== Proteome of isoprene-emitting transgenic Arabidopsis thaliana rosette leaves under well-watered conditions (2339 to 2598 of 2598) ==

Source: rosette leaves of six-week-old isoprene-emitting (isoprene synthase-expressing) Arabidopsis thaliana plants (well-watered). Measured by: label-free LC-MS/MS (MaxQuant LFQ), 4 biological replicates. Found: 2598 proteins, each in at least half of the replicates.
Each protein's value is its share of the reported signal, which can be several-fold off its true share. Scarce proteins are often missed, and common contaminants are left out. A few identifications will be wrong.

At5g27290 (Stress regulated protein) [AT5G27290]: 9.1 ppm; GB210 (Nuclear pore complex protein GP210) [F4KHD8]: 9.1 ppm; CPN60B2 (Chaperonin 60 subunit beta 2, chloroplastic) [Q9LJE4]: 9 ppm, detected in 2 of 4; SGT1A (Protein SGT1 homolog A) [Q9SUR9]: 9 ppm, detected in 2 of 4; SUC1/SUC5 (Sucrose transport protein SUC1) [Q39232]: 9 ppm, detected in 3 of 4; MCCB (Methylcrotonoyl-CoA carboxylase beta chain, mitochondrial) [Q9LDD8]: 9 ppm; At1g60070 (AP-1 complex subunit gamma-2) [Q9ZUI6]: 9 ppm; WAT1 (Protein WALLS ARE THIN 1) [Q94AP3]: 8.9 ppm; PGDH2 (D-3-phosphoglycerate dehydrogenase 2, chloroplastic) [O04130]: 8.9 ppm; NTF2A (Nuclear transport factor 2A) [Q9FZK4]: 8.9 ppm, detected in 2 of 4; MFL1 (Protein MITOFERRINLIKE 1, chloroplastic) [Q9FHX2]: 8.9 ppm, detected in 2 of 4; NCA1 (Protein NCA1) [Q9M2V1]: 8.8 ppm; ACLB-2 (ATP-citrate synthase beta chain protein 2) [Q9FGX1]: 8.8 ppm, detected in 2 of 4; BCAT5 (Branched-chain-amino-acid aminotransferase 5, chloroplastic) [Q9FYA6]: 8.8 ppm, detected in 2 of 4; PIP2-3 (Aquaporin PIP2-3) [P30302]: 8.7 ppm; VPS29 (Vacuolar protein sorting-associated protein 29) [Q9STT2]: 8.7 ppm, detected in 2 of 4; At5g11680 (Classical AGP protein) [AT5G11680]: 8.7 ppm, detected in 2 of 4; At3g15980 (Coatomer subunit beta'-3) [Q8L828]: 8.7 ppm; At2g45060 (Alanine-tRNA ligase) [AT2G45060]: 8.6 ppm, detected in 2 of 4; At1g07040 (2-oxoadipate dioxygenase/decarboxylase, chloroplastic) [Q9LMJ7]: 8.6 ppm, detected in 2 of 4; At5g52420 (DUF7733 domain-containing protein) [AT5G52420]: 8.6 ppm; COG5 (Conserved oligomeric Golgi complex subunit 5) [Q9C9V9]: 8.6 ppm, detected in 3 of 4; At3g60420 (Phosphoglycerate mutase family protein) [AT3G60420]: 8.5 ppm, detected in 3 of 4; At1g09870 (Multiple inositol polyphosphate phosphatase 1) [AT1G09870]: 8.4 ppm, detected in 2 of 4; At2g05310 (Transmembrane protein) [AT2G05310]: 8.4 ppm, detected in 3 of 4; KNAT4/KNAT3/KNAT5 (Homeobox protein knotted-1-like 4) [P48001]: 8.4 ppm, detected in 2 of 4; 4CLL9 (4-coumarate--CoA ligase-like 9) [Q84P23]: 8.4 ppm, detected in 3 of 4; SEC15B (Exocyst complex component SEC15B) [F4JHH5]: 8.3 ppm, detected in 3 of 4; LPAT2 (1-acyl-sn-glycerol-3-phosphate acyltransferase 2) [Q8LG50]: 8.3 ppm, detected in 3 of 4; CYP89A2 (Cytochrome P450 89A2) [Q42602]: 8.3 ppm, detected in 3 of 4.
At4g05090 (Putative 3'(2'),5'-bisphosphate nucleotidase, mitochondrial) [Q9M0Y6]: 8.3 ppm, detected in 2 of 4; INVA/INVH (Alkaline/neutral invertase A, mitochondrial) [Q9FXA8]: 8.3 ppm; At3g18430 (Calcineurin b subunit (Protein phosphatase 2b regulatory subunit)-like protein) [AT3G18430]: 8.3 ppm; PPC4-2 (Probable protein phosphatase 2C 21) [O81716]: 8.2 ppm; BGLU40 (Beta-glucosidase 40) [Q9FZE0]: 8.2 ppm, detected in 2 of 4; At4g02725 (At4g02725) [AT4G02725]: 8.2 ppm; At3g47000 (Glycosyl hydrolase family protein) [AT3G47000]: 8.2 ppm; At1g70570 (Anthranilate phosphoribosyltransferase) [AT1G70570]: 8.2 ppm; CPK32 (Calcium-dependent protein kinase 32) [Q6NLQ6]: 8.2 ppm, detected in 2 of 4; At4g21620 ((thale cress) hypothetical protein) [AT4G21620]: 8.2 ppm, detected in 3 of 4; AT5G43960.2: 8.2 ppm, detected in 2 of 4; AOX1A/AOX1C (Ubiquinol oxidase 1a, mitochondrial) [Q39219]: 8.1 ppm, detected in 2 of 4; At1g04850 (UBA domain-containing protein) [AT1G04850]: 8.1 ppm, detected in 3 of 4; U2AF65A (Splicing factor U2af large subunit A) [O23212]: 8.1 ppm, detected in 3 of 4; CRTISO (Prolycopene isomerase, chloroplastic) [Q9M9Y8]: 8.1 ppm; At3g12260 (NADH dehydrogenase [ubiquinone] 1 alpha subcomplex subunit 6) [Q9LHI0]: 8 ppm, detected in 2 of 4; RGGB (RGG repeats nuclear RNA binding protein B) [O23593]: 8 ppm; LCY1 (Lycopene beta cyclase, chloroplastic) [Q38933]: 8 ppm, detected in 3 of 4; DJ1E (DJ-1 protein homolog E) [Q9ZV19]: 7.9 ppm, detected in 2 of 4; RH6 (DEAD-box ATP-dependent RNA helicase 6) [Q94BV4]: 7.9 ppm, detected in 3 of 4; At3g26560 (Probable pre-mRNA-splicing factor ATP-dependent RNA helicase DEAH5) [Q38953]: 7.9 ppm, detected in 2 of 4; At3g46100 (Histidine--tRNA ligase, chloroplastic/mitochondrial) [O82413]: 7.9 ppm, detected in 2 of 4; At1g44835 (YbaK/aminoacyl-tRNA synthetase-associated domain-containing protein) [AT1G44835]: 7.9 ppm; AT3G23570.1: 7.9 ppm, detected in 2 of 4; RFS5 (Probable galactinol--sucrose galactosyltransferase 5) [Q9FND9]: 7.8 ppm, detected in 2 of 4; At1g36730/At1g77840 (Probable eukaryotic translation initiation factor 5-1) [Q9C8F1]: 7.8 ppm, detected in 2 of 4; OST1A (Dolichyl-diphosphooligosaccharide--protein glycosyltransferase subunit 1A) [Q9SFX3]: 7.7 ppm, detected in 2 of 4; At3g53560 (Uncharacterized protein) [AT3G53560]: 7.7 ppm, detected in 2 of 4; AT1G06460.1: 7.6 ppm, detected in 2 of 4; PSAG (Photosystem I reaction center subunit V, chloroplastic) [Q9S7N7]: 7.5 ppm, detected in 3 of 4.
At2g26730 (Probable inactive receptor kinase At2g26730) [O48788]: 7.5 ppm; GPP2 ((DL)-glycerol-3-phosphatase 2) [Q8VZP1]: 7.5 ppm, detected in 2 of 4; At1g02080 (Uncharacterized protein At1g02080) [AT1G02080]: 7.5 ppm; AT3G11070.1: 7.5 ppm, detected in 2 of 4; ECA1 (Calcium-transporting ATPase 1, endoplasmic reticulum-type) [P92939]: 7.4 ppm, detected in 2 of 4; BIG (Auxin transport protein BIG) [Q9SRU2]: 7.4 ppm, detected in 3 of 4; RLP23 (Receptor like protein 23) [O48849]: 7.4 ppm, detected in 2 of 4; MPC1 (Mitochondrial pyruvate carrier 1) [Q949R9]: 7.4 ppm, detected in 2 of 4; ANN4 (Annexin D4) [Q9ZVJ6]: 7.3 ppm, detected in 2 of 4; PRL1/PRL2 (Protein pleiotropic regulatory locus 1) [Q42384]: 7.3 ppm; SYCO (Cysteine--tRNA ligase, chloroplastic/mitochondrial) [F4IPY2]: 7.2 ppm, detected in 3 of 4; MPPalpha2 (Probable mitochondrial-processing peptidase subunit alpha-2, chloroplastic/mitochondrial) [O04308]: 7.1 ppm, detected in 2 of 4; At4g33500 (Probable protein phosphatase 2C 62) [Q93V88]: 7.1 ppm, detected in 2 of 4; ARAC5/ARAC4/ARAC3 (Rac-like GTP-binding protein ARAC5) [Q38937]: 7.1 ppm, detected in 2 of 4; At2g21530 (At2g21530) [AT2G21530]: 7.1 ppm; At1g48090 (Calcium-dependent lipid-binding family protein) [AT1G48090]: 7 ppm, detected in 2 of 4; SEC1A (Protein transport Sec1a) [Q9C5P7]: 6.9 ppm; PMRT15 (Protein arginine N-methyltransferase 1.5) [Q8GWT4]: 6.9 ppm, detected in 3 of 4; TPS5 (Alpha,alpha-trehalose-phosphate synthase [UDP-forming] 5) [O23617]: 6.9 ppm, detected in 2 of 4; SUN1 (SUN domain-containing protein 1) [Q9FF75]: 6.8 ppm, detected in 3 of 4; PUB1 (Probable ubiquitin conjugation factor E4) [Q9LF41]: 6.8 ppm; AKHSDH2 (Bifunctional aspartokinase/homoserine dehydrogenase 2, chloroplastic) [O81852]: 6.8 ppm, detected in 2 of 4; DRMH1 (Dormancy-associated protein homolog 1) [P93017]: 6.8 ppm, detected in 2 of 4; AT3G59870.1: 6.8 ppm, detected in 2 of 4; HSP90-3 (Heat shock protein 90-3) [P51818]: 6.8 ppm, detected in 2 of 4; SS4 (Probable starch synthase 4, chloroplastic/amyloplastic) [Q0WVX5]: 6.8 ppm, detected in 2 of 4; At4g24330 (At4g24330) [AT4G24330]: 6.7 ppm, detected in 3 of 4; PTAC5 (Protein disulfide isomerase pTAC5, chloroplastic) [A1A6M1]: 6.7 ppm, detected in 2 of 4; AK1 (Aspartokinase 1, chloroplastic) [Q9LYU8]: 6.7 ppm, detected in 3 of 4; AT3G23640.2: 6.6 ppm.
KEA2 (K(+) efflux antiporter 2, chloroplastic) [O65272]: 6.6 ppm, detected in 2 of 4; At3g09350 (Fes1A) [AT3G09350]: 6.6 ppm, detected in 2 of 4; PME35 (Probable pectinesterase/pectinesterase inhibitor 35) [Q9LYT5]: 6.5 ppm; MOS4 (Pre-mRNA-splicing factor SPF27 homolog) [Q949S9]: 6.5 ppm; At1g16790 (At1g16790) [AT1G16790]: 6.5 ppm, detected in 2 of 4; At3g60810 ((thale cress) hypothetical protein) [AT3G60810]: 6.4 ppm, detected in 2 of 4; CPK29 (Calcium-dependent protein kinase 29) [Q8RWL2]: 6.4 ppm, detected in 2 of 4; AT5G10330.3: 6.3 ppm, detected in 2 of 4; SS3 (Starch synthase 3, chloroplastic/amyloplastic) [F4IAG2]: 6.3 ppm, detected in 2 of 4; At3g15020 (Malate dehydrogenase 2, mitochondrial) [Q9LKA3]: 6.3 ppm, detected in 2 of 4; AT5G62350.1: 6.3 ppm, detected in 2 of 4; RPS15D (Small ribosomal subunit protein uS19x) [Q9FY64]: 6.3 ppm; MTK (Methylthioribose kinase) [Q9C6D2]: 6.3 ppm, detected in 2 of 4; NRPB2 (DNA-directed RNA polymerase II subunit 2) [P38420]: 6.3 ppm, detected in 2 of 4; CRWN1 (Protein CROWDED NUCLEI 1) [F4HRT5]: 6.3 ppm; CER26 (Protein ECERIFERUM 26) [Q9SVM9]: 6.2 ppm, detected in 2 of 4; PAP11 (Probable plastid-lipid-associated protein 11, chloroplastic) [O81304]: 6.2 ppm, detected in 2 of 4; MS3 (5-methyltetrahydropteroyltriglutamate--homocysteine methyltransferase 3, chloroplastic) [Q0WNZ5]: 6.2 ppm, detected in 2 of 4; PI4KA1 (Phosphatidylinositol 4-kinase alpha 1) [Q9SXA1]: 6.2 ppm, detected in 2 of 4; PNSB4 (Photosynthetic NDH subunit of subcomplex B 4, chloroplastic) [Q8RXS1]: 6.1 ppm, detected in 2 of 4; PAS2 (Very-long-chain (3R)-3-hydroxyacyl-CoA dehydratase PASTICCINO 2) [Q8VZB2]: 6.1 ppm, detected in 2 of 4; At2g36410 (Expressed protein) [AT2G36410]: 6.1 ppm, detected in 2 of 4; HISN7 (Bifunctional phosphatase IMPL2, chloroplastic) [Q6NPM8]: 6.1 ppm, detected in 2 of 4; MTX1 (Mitochondrial outer membrane import complex protein METAXIN) [O64471]: 6.1 ppm, detected in 2 of 4; RAE1 (Protein RAE1) [Q38942]: 6.1 ppm, detected in 3 of 4; At1g69250 (Uncharacterized protein) [AT1G69250]: 6.1 ppm; RABD1 (Ras-related protein RABD1) [Q9ZRE2]: 6 ppm, detected in 2 of 4; At5g66470 (GTPase ERA-like, chloroplastic) [Q8VZ74]: 6 ppm, detected in 2 of 4; At3g03920 (Putative H/ACA ribonucleoprotein complex subunit 1-like protein 1) [Q8VZT0]: 6 ppm, detected in 2 of 4; FSD3 (Superoxide dismutase [Fe] 3, chloroplastic) [Q9FMX0]: 6 ppm, detected in 2 of 4.
PEX14 (Peroxisomal membrane protein PEX14) [Q9FXT6]: 5.9 ppm; AXR4 (Protein AUXIN RESPONSE 4) [Q9FZ33]: 5.9 ppm, detected in 2 of 4; TIM44-2 (Mitochondrial import inner membrane translocase subunit TIM44-2) [Q5XF06]: 5.9 ppm; NFYB2/NFYB3 (Nuclear transcription factor Y subunit B-2) [Q9FGJ3]: 5.9 ppm, detected in 2 of 4; CBF5 (H/ACA ribonucleoprotein complex subunit 4) [Q9LD90]: 5.8 ppm, detected in 2 of 4; VPS11 (Vacuolar protein-sorting-associated protein 11 homolog) [Q9SJ40]: 5.8 ppm, detected in 2 of 4; EIF4G (Eukaryotic translation initiation factor 4G) [Q76E23]: 5.8 ppm, detected in 3 of 4; PUMP5 (Mitochondrial uncoupling protein 5) [Q9SJY5]: 5.8 ppm, detected in 2 of 4; P4H2 (Prolyl 4-hydroxylase 2) [F4JAU3]: 5.8 ppm, detected in 3 of 4; At2g18690 (Transmembrane protein) [AT2G18690]: 5.7 ppm, detected in 2 of 4; At5g62840 (Phosphoglycerate mutase family protein) [AT5G62840]: 5.7 ppm, detected in 2 of 4; AT1G78880.1: 5.7 ppm, detected in 2 of 4; At4g17260 (L-lactate dehydrogenase) [AT4G17260]: 5.7 ppm, detected in 2 of 4; At3g17770 (At3g17770) [AT3G17770]: 5.6 ppm, detected in 2 of 4; TRS120 (Trafficking protein particle complex II-specific subunit 120 homolog) [Q9FY61]: 5.6 ppm, detected in 2 of 4; PROC1 (Pyrroline-5-carboxylate reductase) [P54904]: 5.6 ppm; DHAR2 (Glutathione S-transferase DHAR2) [Q9FRL8]: 5.6 ppm, detected in 2 of 4; At3g62110 (AT3g62110) [AT3G62110]: 5.6 ppm, detected in 2 of 4; At1g43690 (Uncharacterized protein At1g43690) [AT1G43690]: 5.6 ppm, detected in 2 of 4; At1g07970 (Cytochrome B561, amino-terminal protein) [AT1G07970]: 5.5 ppm, detected in 2 of 4; XDH1 (Xanthine dehydrogenase 1) [Q8GUQ8]: 5.5 ppm, detected in 2 of 4; RPN1B (26S proteasome non-ATPase regulatory subunit 2 homolog B) [Q6XJG8]: 5.4 ppm, detected in 2 of 4; At3g09050 (8-amino-7-oxononanoate synthase) [AT3G09050]: 5.4 ppm; At2g37020 (Translin family protein) [AT2G37020]: 5.4 ppm, detected in 2 of 4; At3g25680 (SLH domain protein) [AT3G25680]: 5.4 ppm, detected in 3 of 4; PDIL5-4 (Protein disulfide-isomerase 5-4) [Q9T042]: 5.3 ppm, detected in 2 of 4; RZ1A (Glycine-rich RNA-binding protein RZ1A) [Q9LIN3]: 5.3 ppm, detected in 2 of 4; PFP-ALPHA2 (Pyrophosphate--fructose 6-phosphate 1-phosphotransferase subunit alpha 2) [Q9C9K3]: 5.3 ppm, detected in 3 of 4; TAAC (Thylakoid ADP,ATP carrier protein, chloroplastic) [Q9M024]: 5.3 ppm, detected in 2 of 4; FLK (Flowering locus K homology domain) [Q9SR13]: 5.3 ppm, detected in 2 of 4.
At2g17695 (UPF0548 protein At2g17695) [Q8GXB1]: 5.2 ppm; NUA (Nuclear-pore anchor) [A4GSN8]: 5.2 ppm, detected in 3 of 4; NIFS1 (Cysteine desulfurase, mitochondrial) [O49543]: 5.2 ppm, detected in 2 of 4; AK2 (Aspartokinase 2, chloroplastic) [O23653]: 5.2 ppm, detected in 3 of 4; OFUT15 (O-fucosyltransferase 15) [F4HYR4]: 5.1 ppm, detected in 2 of 4; EULS3 (Ricin B-like lectin EULS3) [Q945P1]: 5.1 ppm, detected in 3 of 4; At1g66520 (Methionyl-tRNA formyltransferase, mitochondrial) [AT1G66520]: 5 ppm, detected in 2 of 4; EIF(ISO)4E (Eukaryotic translation initiation factor isoform 4E) [O04663]: 5 ppm; CAD1 (Probable cinnamyl alcohol dehydrogenase 1) [Q9CAI3]: 5 ppm, detected in 2 of 4; PRS5/PRS1/PRS2 (Ribose-phosphate pyrophosphokinase 5, chloroplastic) [O64888]: 5 ppm; ALB4 (ALBINO3-like protein 1, chloroplastic) [Q9FYL3]: 5 ppm; ELF5A-3 (Eukaryotic translation initiation factor 5A-3) [Q9C505]: 5 ppm, detected in 3 of 4; ERF1-3/ERF1-2 (Eukaryotic peptide chain release factor subunit 1-3) [P35614]: 4.9 ppm, detected in 2 of 4; ETFA (Electron transfer flavoprotein subunit alpha, mitochondrial) [Q9C6I6]: 4.9 ppm, detected in 2 of 4; PDIL2-2 (Protein disulfide-isomerase like 2-2) [Q9MAU6]: 4.9 ppm, detected in 2 of 4; At5g59730 (Exocyst subunit Exo70 family protein) [AT5G59730]: 4.9 ppm, detected in 2 of 4; CRK40/CRK21/CRK37/… (Cysteine-rich receptor-like protein kinase 40) [Q9SYS3]: 4.8 ppm, detected in 2 of 4; ACA1 (Calcium-transporting ATPase 1) [Q37145]: 4.8 ppm, detected in 2 of 4; At3g17930 (DAC) [AT3G17930]: 4.8 ppm, detected in 2 of 4; CAND1 (Cullin-associated NEDD8-dissociated protein 1) [Q8L5Y6]: 4.7 ppm, detected in 2 of 4; CWINV1 (Beta-fructofuranosidase, insoluble isoenzyme CWINV1) [Q43866]: 4.7 ppm, detected in 2 of 4; SQS1 (Squalene synthase 1) [P53799]: 4.7 ppm, detected in 2 of 4; COG1 (Conserved oligomeric Golgi complex subunit 1) [Q9FFF3]: 4.7 ppm; OVA9 (Glutamine--tRNA ligase, cytoplasmic) [Q8W4F3]: 4.6 ppm, detected in 2 of 4; At5g35180 (ENHANCED DISEASE RESISTANCE protein (DUF1336)) [AT5G35180]: 4.6 ppm, detected in 2 of 4; At2g25430 (Putative clathrin assembly protein At2g25430) [Q8LF20]: 4.6 ppm, detected in 2 of 4; LHCA5 (Photosystem I chlorophyll a/b-binding protein 5, chloroplastic) [Q9C639]: 4.6 ppm, detected in 2 of 4; At5g53620 (DUF7725 domain-containing protein) [AT5G53620]: 4.5 ppm, detected in 3 of 4; UGT92A1 (UDP-glycosyltransferase 92A1) [Q9LXV0]: 4.5 ppm, detected in 2 of 4; At1g15060 (Alpha/beta hydrolase family protein) [AT1G15060]: 4.4 ppm, detected in 2 of 4.
EXO84B (Exocyst complex component EXO84B) [Q9LTB0]: 4.4 ppm, detected in 2 of 4; VCL1 (Protein VACUOLELESS1) [Q93VQ0]: 4.3 ppm, detected in 2 of 4; KIN2 (Stress-induced protein KIN2) [P31169]: 4.3 ppm, detected in 3 of 4; WEB1 (Protein WEAK CHLOROPLAST MOVEMENT UNDER BLUE LIGHT 1) [O48724]: 4.3 ppm, detected in 3 of 4; FUM2 (Fumarate hydratase 2) [Q9FI53]: 4.3 ppm; HIT4 (Protein HEAT INTOLERANT 4) [A2RVJ8]: 4.3 ppm, detected in 3 of 4; ABCF3 (ABC transporter F family member 3) [Q8H0V6]: 4.3 ppm, detected in 2 of 4; PRMT14 (Probable histone-arginine methyltransferase 1.4) [A3KPF2]: 4.2 ppm, detected in 3 of 4; EXL1 (Protein EXORDIUM-like 1) [Q9C6E4]: 4.2 ppm, detected in 2 of 4; At1g32160 (At1g32160/F3C3_6) [AT1G32160]: 4.2 ppm, detected in 2 of 4; MBD10 (Methyl-CpG-binding domain-containing protein 10) [Q9XI36]: 4.1 ppm, detected in 2 of 4; At3g63260 (non-specific serine/threonine protein kinase) [AT3G63260]: 4.1 ppm, detected in 2 of 4; VAD1 (Protein VASCULAR ASSOCIATED DEATH 1, chloroplastic) [F4HVW5]: 4.1 ppm, detected in 2 of 4; At3g13060 (YTH domain-containing family protein) [AT3G13060]: 4.1 ppm, detected in 2 of 4; ECH2 (Enoyl-CoA hydratase 2, peroxisomal) [Q8VYI3]: 4 ppm, detected in 2 of 4; FLN2 (Fructokinase-like 2, chloroplastic) [F4I0K2]: 4 ppm, detected in 3 of 4; F3H (Naringenin,2-oxoglutarate 3-dioxygenase) [Q9S818]: 3.9 ppm, detected in 2 of 4; At3g60450 (Phosphoglycerate mutase family protein) [AT3G60450]: 3.9 ppm, detected in 2 of 4; PGL5 (Probable 6-phosphogluconolactonase 5) [Q8LEV7]: 3.9 ppm, detected in 2 of 4; At3g10130 (Heme-binding-like protein At3g10130, chloroplastic) [Q9SR77]: 3.8 ppm, detected in 3 of 4; CML10 (Calmodulin-like protein 10) [P30187]: 3.8 ppm, detected in 2 of 4; CALS9 (Callose synthase 9) [Q9SFU6]: 3.7 ppm, detected in 3 of 4; CDC5 (Cell division cycle 5-like protein) [P92948]: 3.7 ppm, detected in 2 of 4; BCA5 (Beta carbonic anhydrase 5, chloroplastic) [Q94CE3]: 3.7 ppm, detected in 2 of 4; At1g19880 (Regulator of chromosome condensation (RCC1) family protein) [AT1G19880]: 3.6 ppm, detected in 3 of 4; At5g46580 (Pentatricopeptide repeat-containing protein At5g46580, chloroplastic) [Q9LS25]: 3.6 ppm, detected in 2 of 4; CML20 (Probable calcium-binding protein CML20) [O82659]: 3.5 ppm, detected in 2 of 4; At1g63010 (SPX domain-containing membrane protein At1g63010) [Q2V4F9]: 3.5 ppm, detected in 2 of 4; At2g01630 (Glucan endo-1,3-beta-glucosidase 3) [Q9ZU91]: 3.5 ppm, detected in 2 of 4; At1g11330/At4g27290/SD129/… (G-type lectin S-receptor-like serine/threonine-protein kinase At1g11330) [Q9SXB8]: 3.5 ppm, detected in 3 of 4.
AT1G19140.1: 3.4 ppm; FTSHI1 (Probable inactive ATP-dependent zinc metalloprotease FTSHI 1, chloroplastic) [O22993]: 3.4 ppm, detected in 2 of 4; BAM1 (Beta-amylase 1, chloroplastic) [Q9LIR6]: 3.3 ppm, detected in 2 of 4; CAD5 (Cinnamyl alcohol dehydrogenase 5) [O49482]: 3.2 ppm, detected in 2 of 4; XERO2 (Dehydrin Xero 2) [P42758]: 3.2 ppm; MKK5 (Mitogen-activated protein kinase kinase 5) [Q8RXG3]: 3.2 ppm, detected in 3 of 4; At2g41950 (At2g41950/T6D20.26) [AT2G41950]: 3.1 ppm; AT5G50640.1: 3 ppm, detected in 2 of 4; At5g64270 (Nuclear protein-like) [AT5G64270]: 3 ppm, detected in 2 of 4; CRY2 (Cryptochrome-2) [Q96524]: 3 ppm, detected in 2 of 4; At5g64500 (Probable sphingolipid transporter spinster homolog 2) [Q9FLG8]: 3 ppm; MitHPPK/DHPS (Folate synthesis bifunctional protein, mitochondrial) [Q9SZV3]: 2.9 ppm, detected in 2 of 4; CCH (Copper transport protein CCH) [O82089]: 2.9 ppm, detected in 2 of 4; At4g34150 (At4g34150) [AT4G34150]: 2.9 ppm, detected in 2 of 4; AT5G05480.1: 2.9 ppm, detected in 2 of 4; GRP3S (Glycine-rich protein 3 short isoform) [Q9ZSJ6]: 2.8 ppm, detected in 3 of 4; SNX2A (Sorting nexin 2A) [Q8L5Z7]: 2.7 ppm, detected in 2 of 4; MIND1 (Septum site-determining protein minD homolog, chloroplastic) [Q9MBA2]: 2.7 ppm, detected in 2 of 4; PYD3 (Beta-ureidopropionase) [Q8H183]: 2.7 ppm, detected in 2 of 4; AATP2 (ADP,ATP carrier protein 2, chloroplastic) [P92935]: 2.7 ppm, detected in 2 of 4; ALY2 (THO complex subunit 4B) [Q8L719]: 2.6 ppm, detected in 2 of 4; At5g22020 (At5g22020) [AT5G22020]: 2.6 ppm, detected in 2 of 4; PTAC10 (Protein PLASTID TRANSCRIPTIONALLY ACTIVE 10) [F4JF21]: 2.5 ppm, detected in 2 of 4; At2g18330 (AAA-type ATPase family protein) [AT2G18330]: 2.5 ppm, detected in 2 of 4; ECT2 (YTH domain-containing protein ECT2) [Q9LJE5]: 2.5 ppm, detected in 2 of 4; MGD1 (Monogalactosyldiacylglycerol synthase 1, chloroplastic) [O81770]: 2.4 ppm, detected in 2 of 4; AT4G17140.1: 2.4 ppm; At3g18790 ((thale cress) hypothetical protein) [AT3G18790]: 2.2 ppm, detected in 2 of 4; AT1G34220.2: 2.1 ppm, detected in 2 of 4; LPP3 (Putative lipid phosphate phosphatase 3, chloroplastic) [Q8LFD1]: 2.1 ppm, detected in 2 of 4.
UPL3 (E3 ubiquitin-protein ligase UPL3) [Q6WWW4]: 2 ppm, detected in 3 of 4; At1g08220 (AT1G08220-like protein) [AT1G08220]: 2 ppm, detected in 2 of 4; ARC5 (Dynamin-like protein ARC5) [Q84N64]: 1.9 ppm, detected in 2 of 4; CYP86A2/CYP86A7/CYP86A8/… (Cytochrome P450 86A2) [O23066]: 1.9 ppm, detected in 2 of 4; RER1B (Protein RER1B) [O48671]: 1.9 ppm, detected in 2 of 4; VPS33 (Vacuolar protein-sorting-associated protein 33 homolog) [Q94KJ7]: 1.9 ppm, detected in 3 of 4; PIRL9 (Plant intracellular Ras-group-related LRR protein 9) [Q8VYG9]: 1.9 ppm, detected in 2 of 4; UGE4 (UDP-glucose 4-epimerase 4) [Q9C7W7]: 1.7 ppm, detected in 2 of 4; AT5G05520.1: 1.6 ppm, detected in 3 of 4; AT3G04260.1: 1.5 ppm, detected in 2 of 4; ISE2 (DExH-box ATP-dependent RNA helicase DExH15 chloroplastic) [B9DFG3]: 1.4 ppm, detected in 2 of 4; At1g73390 (At1g73390) [AT1G73390]: 1.4 ppm, detected in 2 of 4; ACH2 (Acyl-CoA hydrolase 2) [F4HU51]: 1.4 ppm, detected in 3 of 4; At3g15410 (Leucine-rich repeat (LRR) family protein) [AT3G15410]: 1.3 ppm, detected in 2 of 4; UPL1 (E3 ubiquitin-protein ligase UPL1) [Q8GY23]: 0.93 ppm, detected in 2 of 4; NPC3 (Non-specific phospholipase C3) [Q9SRQ6]: 0.86 ppm, detected in 2 of 4; VHA-G1 (V-type proton ATPase subunit G1) [O82628]: 0.84 ppm, detected in 2 of 4; RABA1D (Ras-related protein RABA1d) [Q9SN35]: 0.76 ppm, detected in 2 of 4; NUP205 (Nuclear pore complex protein NUP205) [F4KBW6]: 0.74 ppm, detected in 2 of 4; At3g19950 (E3 ubiquitin-protein ligase RING1-like) [Q8LPN7]: 0.54 ppm, detected in 2 of 4.